Proteome of human K562 leukemia cells that did not take up stromal vesicles during co-culture with HS-5 bone marrow stromal cells (1 to 299 of 5084)

K562 is a chronic myeloid leukemia cell line driven by the BCR-ABL1 fusion kinase, the target of imatinib. Here K562 cells were co-cultured for a day with HS-5 bone marrow stromal cells whose proteins were pre-labelled with heavy lysine and arginine and whose vesicles were stained with the dye DiD. The leukemic cells were then sorted by flow cytometry into those that had acquired stromal vesicles and those that had not. This page covers the unlabelled (light) proteins, the leukemic cells' own proteome, in the DiD-negative population that received no detectable stromal vesicles.

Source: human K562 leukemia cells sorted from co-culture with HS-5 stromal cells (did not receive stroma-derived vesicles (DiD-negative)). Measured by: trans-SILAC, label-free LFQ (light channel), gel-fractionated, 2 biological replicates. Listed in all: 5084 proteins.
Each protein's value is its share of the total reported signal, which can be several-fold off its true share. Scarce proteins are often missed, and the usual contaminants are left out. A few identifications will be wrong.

gene_name,protein,abundance (ppm)
HSP90AB1,Heat shock protein HSP 90-beta,20000
EEF1A1/EEF1A1P5,Elongation factor 1-alpha 1,17000
ACTG1,"Actin, cytoplasmic 2",14000
TUBB,Tubulin beta chain,12000
HSPA8,Heat shock cognate 71 kDa protein,12000
TUBA1C,Tubulin alpha-1C chain,11000
PRKDC,DNA-dependent protein kinase catalytic subunit,9900
H4C1,Histone H4,8800
FASN,Fatty acid synthase,8400
LRPPRC,"Leucine-rich PPR motif-containing protein, mitochondrial",7500
H2BC4/H2BC12,Histone H2B type 1-C/E/F/G/I,7500
SLC25A6,ADP/ATP translocase 3,7100
KPNB1,Importin subunit beta-1,7000
CLTC,Clathrin heavy chain 1,6900
ACTN4,Alpha-actinin-4,6400
ENO1,Alpha-enolase,6200
EEF2,Elongation factor 2,6000
HSPA5,Endoplasmic reticulum chaperone BiP,5700
GCN1,Stalled ribosome sensor GCN1,5500
VIM,Vimentin,5300
KRT18,"Keratin, type I cytoskeletal 18",5300
PKM,Pyruvate kinase PKM,5300
GAPDH,Glyceraldehyde-3-phosphate dehydrogenase,4900
HSP90B1,Endoplasmin,4900
HSP90AA1,Heat shock protein HSP 90-alpha,4900
H3C15,Histone H3.2,4400
CCT8,T-complex protein 1 subunit theta,4300
DYNC1H1,Cytoplasmic dynein 1 heavy chain 1,4200
CCT4,T-complex protein 1 subunit delta,4100
EIF4A1,Eukaryotic initiation factor 4A-I,4100
GANAB,Neutral alpha-glucosidase AB,4100
RAN,GTP-binding nuclear protein Ran,3900
DHX9,ATP-dependent RNA helicase A,3900
ATP5F1A,"ATP synthase F(1) complex subunit alpha, mitochondrial",3900
HSPA1B/HSPA1A,Heat shock 70 kDa protein 1B,3800
HSPD1,"60 kDa heat shock protein, mitochondrial",3800
CCT2,T-complex protein 1 subunit beta,3800
RPL3,Large ribosomal subunit protein uL3,3800
H2AX,Histone H2AX,3400
RPS9,Small ribosomal subunit protein uS4,3300
RPS3,Small ribosomal subunit protein uS3,3200
VCL,Vinculin,3000
GART,Trifunctional purine biosynthetic protein adenosine-3,3000
ALDOA,Fructose-bisphosphate aldolase A,2900
CSE1L,Exportin-2,2800
KRT8,"Keratin, type II cytoskeletal 8",2800
CCT7,T-complex protein 1 subunit eta,2800
TFRC,Transferrin receptor protein 1,2700
FLNA,Filamin-A,2700
P4HB,Protein disulfide-isomerase,2700
ATP5F1B,"ATP synthase F(1) complex subunit beta, mitochondrial",2600
LDHB,L-lactate dehydrogenase B chain,2600
EEF1G,Elongation factor 1-gamma,2600
RPL4,Large ribosomal subunit protein uL4,2600
RPS3A,Small ribosomal subunit protein eS1,2600
NPM1,Nucleophosmin,2500
PHB2,Prohibitin-2,2500
RPS4X,"Small ribosomal subunit protein eS4, X isoform",2500
TOP2A,DNA topoisomerase 2-alpha,2500
TARS1,"Threonine--tRNA ligase 1, cytoplasmic",2500
IARS1,"Isoleucine--tRNA ligase, cytoplasmic",2500
DDX21,Nucleolar RNA helicase 2,2500
XPO1,Exportin-1,2400
RPS16,Small ribosomal subunit protein uS9,2400
RPL8,Large ribosomal subunit protein uL2,2400
RPN1,Dolichyl-diphosphooligosaccharide--protein glycosyltransferase subunit 1,2400
SNRNP200,U5 small nuclear ribonucleoprotein 200 kDa helicase,2400
TRAP1,"Heat shock protein 75 kDa, mitochondrial",2300
NUP210,Nuclear pore membrane glycoprotein 210,2200
HSPA9,"Stress-70 protein, mitochondrial",2200
FLNC,Filamin-C,2200
HNRNPU,Heterogeneous nuclear ribonucleoprotein U,2200
SLC25A3,Solute carrier family 25 member 3,2200
EIF4A3,Eukaryotic initiation factor 4A-III,2200
RPL15,Large ribosomal subunit protein eL15,2100
CAD,Multifunctional protein CAD,2100
MSN,Moesin,2100
RACK1,Small ribosomal subunit protein RACK1,2100
RPL27,Large ribosomal subunit protein eL27,2100
CCT3,T-complex protein 1 subunit gamma,2100
YWHAZ,14-3-3 protein zeta/delta,2100
PRDX1,Peroxiredoxin-1,2100
MDH2,"Malate dehydrogenase, mitochondrial",2100
KRT19,"Keratin, type I cytoskeletal 19",2000
XRCC5,X-ray repair cross-complementing protein 5,2000
YWHAE,14-3-3 protein epsilon,2000
PRPF8,Pre-mRNA-processing-splicing factor 8,2000
RPS2,Small ribosomal subunit protein uS5,2000
HADHA,"Trifunctional enzyme subunit alpha, mitochondrial",2000
ANXA1,Annexin A1,1900
ATP2A2,Sarcoplasmic/endoplasmic reticulum calcium ATPase 2,1900
MDN1,Midasin,1900
G6PD,Glucose-6-phosphate 1-dehydrogenase,1900
TUFM,"Elongation factor Tu, mitochondrial",1900
LDHA,L-lactate dehydrogenase A chain,1900
EPRS1,Bifunctional glutamate/proline--tRNA ligase,1800
DDB1,DNA damage-binding protein 1,1800
XPO5,Exportin-5,1800
MCM7,DNA replication licensing factor MCM7,1800
VDAC2,Non-selective voltage-gated ion channel VDAC2,1800
TKT,Transketolase,1800
RPL13A,Large ribosomal subunit protein uL13,1800
EIF3B,Eukaryotic translation initiation factor 3 subunit B,1800
ASNS,Asparagine synthetase [glutamine-hydrolyzing],1700
RPLP0,Large ribosomal subunit protein uL10,1700
RPL13,Large ribosomal subunit protein eL13,1700
RPSA,Small ribosomal subunit protein uS2,1700
AARS1,"Alanine--tRNA ligase, cytoplasmic",1700
XRCC6,X-ray repair cross-complementing protein 6,1700
COPB1,Coatomer subunit beta,1700
TCP1,T-complex protein 1 subunit alpha,1700
GSTP1,Glutathione S-transferase P,1700
RPS18,Small ribosomal subunit protein uS13,1700
RPL7,Large ribosomal subunit protein uL30,1700
CAND1,Cullin-associated NEDD8-dissociated protein 1,1600
LMNB1,Lamin-B1,1600
RPL35A,Large ribosomal subunit protein eL33,1600
PARP1,Poly [ADP-ribose] polymerase 1,1600
CCT6A,T-complex protein 1 subunit zeta,1600
PGK1,Phosphoglycerate kinase 1,1600
ATAD3A,ATPase family AAA domain-containing protein 3A,1600
ANXA2/ANXA2P2,Annexin A2,1600
RPL18A,Large ribosomal subunit protein eL20,1600
SON,Protein SON,1600
ACLY,ATP-citrate synthase,1500
HSPA6/HSPA7,Heat shock 70 kDa protein 6,1500
HNRNPK,Heterogeneous nuclear ribonucleoprotein K,1500
PGD,"6-phosphogluconate dehydrogenase, decarboxylating",1500
PFN1,Profilin-1,1500
HNRNPM,Heterogeneous nuclear ribonucleoprotein M,1500
HEATR1,HEAT repeat-containing protein 1,1500
DARS1,"Aspartate--tRNA ligase, cytoplasmic",1500
MYH9,Myosin-9,1500
PABPC1,Polyadenylate-binding protein 1,1500
TUBB4B,Tubulin beta-4B chain,1500
WARS1,"Tryptophan--tRNA ligase, cytoplasmic",1500
SLC3A2,Amino acid transporter heavy chain SLC3A2,1500
VARS1,Valine--tRNA ligase,1500
ACTN1,Alpha-actinin-1,1400
MCM6,DNA replication licensing factor MCM6,1400
NUP205,Nuclear pore complex protein Nup205,1400
DDX5,Probable ATP-dependent RNA helicase DDX5,1400
MACF1,"Microtubule-actin cross-linking factor 1, isoforms 1/2/3/4/5",1400
ACACA,Acetyl-CoA carboxylase 1,1400
PTBP1,Polypyrimidine tract-binding protein 1,1400
DHX15,ATP-dependent RNA helicase DHX15,1400
NUP93,Nuclear pore complex protein Nup93,1400
GPI,Glucose-6-phosphate isomerase,1400
RPS13,Small ribosomal subunit protein uS15,1400
DDX39B,Spliceosome RNA helicase DDX39B,1400
MCM2,DNA replication licensing factor MCM2,1400
TLN1,Talin-1,1400
ESYT1,Extended synaptotagmin-1,1300
HNRNPA1/HNRNPA1L2,Heterogeneous nuclear ribonucleoprotein A1,1300
HYOU1,Hypoxia up-regulated protein 1,1300
VDAC1,Non-selective voltage-gated ion channel VDAC1,1300
PSMC4,26S proteasome regulatory subunit 6B,1300
UBA1,Ubiquitin-like modifier-activating enzyme 1,1300
IPO5,Importin-5,1300
YARS1,"Tyrosine--tRNA ligase, cytoplasmic",1300
SLC2A3/SLC2A14,"Solute carrier family 2, facilitated glucose transporter member 3",1300
RPL6,Large ribosomal subunit protein eL6,1300
CCT5,T-complex protein 1 subunit epsilon,1300
SEC61A1,Protein transport protein Sec61 subunit alpha isoform 1,1300
GDI2,Rab GDP dissociation inhibitor beta,1300
PSMD2,26S proteasome non-ATPase regulatory subunit 2,1200
PRDX6,Peroxiredoxin-6,1200
EIF3A,Eukaryotic translation initiation factor 3 subunit A,1200
EIF2S3/EIF2S3B,Eukaryotic translation initiation factor 2 subunit 3,1200
LARS1,"Leucine--tRNA ligase, cytoplasmic",1200
DDOST,Dolichyl-diphosphooligosaccharide--protein glycosyltransferase 48 kDa subunit,1200
ILF2,Interleukin enhancer-binding factor 2,1200
PLEC,Plectin,1200
SHMT2,"Serine hydroxymethyltransferase, mitochondrial",1200
HNRNPH1,Heterogeneous nuclear ribonucleoprotein H,1200
MYH10,Myosin-10,1200
CANX,Calnexin,1200
NCL,Nucleolin,1200
IQGAP1,Ras GTPase-activating-like protein IQGAP1,1200
NNT,"NAD(P) transhydrogenase, mitochondrial",1200
LGALS1,Galectin-1,1200
NME2/NME2P1,Nucleoside diphosphate kinase B,1200
PRKCSH,Glucosidase 2 subunit beta,1200
TPI1,Triosephosphate isomerase,1200
EIF5A/EIF5AL1,Eukaryotic translation initiation factor 5A-1,1200
RPS7,Small ribosomal subunit protein eS7,1200
RPS15A,Small ribosomal subunit protein uS8,1100
KARS1,Lysine--tRNA ligase,1100
HNRNPF,Heterogeneous nuclear ribonucleoprotein F,1100
XPO7,Exportin-7,1100
TOMM40,Mitochondrial import receptor subunit TOM40 homolog,1100
OAT,"Ornithine aminotransferase, mitochondrial",1100
RPL10A,Large ribosomal subunit protein uL1,1100
RPL18,Large ribosomal subunit protein eL18,1100
SF3B3,Splicing factor 3B subunit 3,1100
HSPA4,Heat shock 70 kDa protein 4,1100
PPIA,Peptidyl-prolyl cis-trans isomerase A,1100
SYNCRIP,Heterogeneous nuclear ribonucleoprotein Q,1100
ACTC1/ACTA1/ACTG2/…,"Actin, alpha cardiac muscle 1",1100
RPS25,Small ribosomal subunit protein eS25,1100
DDX3X/DDX3Y,ATP-dependent RNA helicase DDX3X,1100
AP2B1,AP-2 complex subunit beta,1100
PSMD3,26S proteasome non-ATPase regulatory subunit 3,1100
RPL28,Large ribosomal subunit protein eL28,1100
PDCD6IP,Programmed cell death 6-interacting protein,1000
PHB1,Prohibitin 1,1000
RPN2,Dolichyl-diphosphooligosaccharide--protein glycosyltransferase subunit 2,1000
MCM5,DNA replication licensing factor MCM5,1000
RPS5,Small ribosomal subunit protein uS7,1000
STAT5A,Signal transducer and activator of transcription 5A,1000
RAB10,Ras-related protein Rab-10,1000
RPL32,Large ribosomal subunit protein eL32,1000
FSCN1,Fascin,1000
RPS6,Small ribosomal subunit protein eS6,1000
PDIA3,Protein disulfide-isomerase A3,1000
RPS27A,Ubiquitin-ribosomal protein eS31 fusion protein,1000
RBBP4,Histone-binding protein RBBP4,1000
GARS1,Glycine--tRNA ligase,1000
NPEPPS,Puromycin-sensitive aminopeptidase,1000
HNRNPA2B1,Heterogeneous nuclear ribonucleoproteins A2/B1,1000
NUP155,Nuclear pore complex protein Nup155,1000
EIF3L,Eukaryotic translation initiation factor 3 subunit L,1000
RARS1,"Arginine--tRNA ligase, cytoplasmic",1000
TOP1,DNA topoisomerase 1,1000
CLIC1,Chloride intracellular channel protein 1,1000
EFTUD2,116 kDa U5 small nuclear ribonucleoprotein component,1000
DIAPH1,Protein diaphanous homolog 1,990
TOP2B,DNA topoisomerase 2-beta,990
PSMD11,26S proteasome non-ATPase regulatory subunit 11,990
DHX30,ATP-dependent RNA helicase DHX30,990
AP2A1,AP-2 complex subunit alpha-1,990
RRP12,RRP12-like protein,980
LBR,Delta(14)-sterol reductase LBR,980
PSMD1,26S proteasome non-ATPase regulatory subunit 1,980
NUDC,Nuclear migration protein nudC,970
NAA15,"N-alpha-acetyltransferase 15, NatA auxiliary subunit",970
FERMT3,Fermitin family homolog 3,970
TNPO1,Transportin-1,960
COPA,Coatomer subunit alpha,960
UBR4,E3 ubiquitin-protein ligase UBR4,960
PDIA4,Protein disulfide-isomerase A4,950
HNRNPC,Heterogeneous nuclear ribonucleoproteins C1/C2,940
RPS11,Small ribosomal subunit protein uS17,930
TALDO1,Transaldolase,930
AHCY,Adenosylhomocysteinase,930
PA2G4,Proliferation-associated protein 2G4,920
RPL7A,Large ribosomal subunit protein eL8,920
CDK1,Cyclin-dependent kinase 1,920
SLC25A5,ADP/ATP translocase 2,920
NOP56,Nucleolar protein 56,910
NAT10,RNA cytidine acetyltransferase,900
DLD,"Dihydrolipoyl dehydrogenase, mitochondrial",890
WDR1,WD repeat-containing protein 1,890
PSMD12,26S proteasome non-ATPase regulatory subunit 12,880
PRMT1,Protein arginine N-methyltransferase 1,880
RPS17,Small ribosomal subunit protein eS17,870
SND1,Staphylococcal nuclease domain-containing protein 1,870
HK1,Hexokinase-1,870
SURF4,Surfeit locus protein 4,860
GMPS,GMP synthase [glutamine-hydrolyzing],860
MARS1,"Methionine--tRNA ligase, cytoplasmic",860
IMMT,MICOS complex subunit MIC60,850
UTP20,Small subunit processome component 20 homolog,850
SMARCA5,SWI/SNF-related matrix-associated actin-dependent regulator of chromatin subfamily A member 5,840
SF3B1,Splicing factor 3B subunit 1,840
MAT2A,S-adenosylmethionine synthase isoform type-2,820
CNOT1,CCR4-NOT transcription complex subunit 1,820
KPNA2,Importin subunit alpha-1,820
PRPF19,Pre-mRNA-processing factor 19,810
SERPINH1,Serpin H1,810
RCC2,Protein RCC2,810
MYBBP1A,Myb-binding protein 1A,810
RPL23,Large ribosomal subunit protein uL14,810
CS,"Citrate synthase, mitochondrial",810
STT3A,Dolichyl-diphosphooligosaccharide--protein glycosyltransferase subunit STT3A,800
PCBP2,Poly(rC)-binding protein 2,800
SDHA,"Succinate dehydrogenase [ubiquinone] flavoprotein subunit, mitochondrial",800
SSRP1,FACT complex subunit SSRP1,800
PSMD6,26S proteasome non-ATPase regulatory subunit 6,800
PRDX2,Peroxiredoxin-2,790
RPS10,,790
IGF2BP1,Insulin-like growth factor 2 mRNA-binding protein 1,780
CTPS1,CTP synthase 1,780
ABCE1,ATP-binding cassette sub-family E member 1,780
LONP1,"Lon protease homolog, mitochondrial",780
PSMD13,26S proteasome non-ATPase regulatory subunit 13,770
MATR3,Matrin-3,770
PPIB,Peptidyl-prolyl cis-trans isomerase B,760
UQCRC2,"Cytochrome b-c1 complex subunit 2, mitochondrial",760
FH,"Fumarate hydratase, mitochondrial",760
GTPBP4,GTP-binding protein 4,760
RPS8,Small ribosomal subunit protein eS8,750
RPL14,Large ribosomal subunit protein eL14,750
TNPO3,Transportin-3,750
TRIM28,Transcription intermediary factor 1-beta,750
PGAM1,Phosphoglycerate mutase 1,750
PSMA2,Proteasome subunit alpha type-2,750
STOML2,"Stomatin-like protein 2, mitochondrial",740
PAICS,Bifunctional phosphoribosylaminoimidazole carboxylase/phosphoribosylaminoimidazole succinocarboxamide synthetase,740

The most abundant proteins are the usual high-abundance cytoplasmic machinery of a proliferating cell: chaperones such as HSP90 and HSC70, translation elongation factors, actin and tubulins, glycolytic enzymes and histones. The transferrin receptor ranks high, as expected for this erythroleukemia-like line.